Title: PF3D7_1467600, Uncharacterized protein in Plasmodium falciparum

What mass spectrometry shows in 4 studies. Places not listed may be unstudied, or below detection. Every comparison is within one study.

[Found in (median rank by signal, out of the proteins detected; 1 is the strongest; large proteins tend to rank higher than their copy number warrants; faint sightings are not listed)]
  gametocytes [#480 of 3300 (2 studies, 190 to 760)]
  cultured cells [#860 of 3800 (2 studies, 630 to 1100)]

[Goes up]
  Plasmodium falciparum parasites in cultured human red blood cells, whole cell lysate; GID1 knockout vs wild type: 1.6× (n=5)
  Plasmodium falciparum parasites in cultured human red blood cells, whole cell lysate; GID2 knockout vs wild type: 2.5× (n=5)

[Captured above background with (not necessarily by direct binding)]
  streptavidin pull-downs from Plasmodium falciparum NF54 gametocytes; Md1-TurboID with biotin vs untagged wild type: quantified only in Md1-TurboID +biotin (n=3)
  streptavidin pull-downs from Plasmodium falciparum 3D7-iGP stage III gametocytes grown in human erythrocytes; SPM3-BirA*-GFP pull-down vs parental control pull-down: 2.3× (n=3)